# Spire2 Protein spire homolog 2, Mus musculus [Q8K1S6]

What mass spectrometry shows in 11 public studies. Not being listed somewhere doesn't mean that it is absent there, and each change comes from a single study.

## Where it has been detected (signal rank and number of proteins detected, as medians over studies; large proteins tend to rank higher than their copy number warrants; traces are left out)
- brain	#5300 of 9400 (3 studies, 4100 to 6800)
- striatum	#5200 of 8300 (2 studies, 4900 to 5600)
- cortical neurons	#5500 of 8600 (1 study)

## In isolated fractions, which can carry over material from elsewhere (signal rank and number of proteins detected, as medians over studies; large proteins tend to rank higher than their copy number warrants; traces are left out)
- liver, nuclear extract	#1500 of 6500 (1 study)

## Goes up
- wild-type C. rodentium-attached cells (6 dpi) vs uninfected [EpCAM+ colonic epithelial cells sorted from distal colon of C57BL/6 mice]: 1.6x (n=3)
- C. rodentium-attached vs non-attached cells, wild-type infection at 6 dpi [EpCAM+ colonic epithelial cells sorted from distal colon of C57BL/6 mice]: 1.8x (n=3)
- LPS vs untreated, in ROSA control knockout cells [RAW264.7-Dox-Cas9 mouse macrophage cells with Cas9 induced by doxycycline]: 2.4x (n=3)

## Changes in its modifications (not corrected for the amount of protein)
- S445 phosphorylation (Q8K1S6): day 3 vs day 1 after plating, Erk1 R84H [mouse NIH3T3 cell clones stably expressing human Erk1]: 2.7x lower (n=3)
- S445 phosphorylation (Q8K1S6): BVD-523 vs no inhibitor, Erk1 R84S, day 3 [mouse NIH3T3 cell clones stably expressing human Erk1]: 3.2x lower (n=3)
- S654 phosphorylation (Q8K1S6): TrkC D240A;D242A knock-in vs wild type [cortex of 4-6 week-old mice]: 1.3x higher (n=4)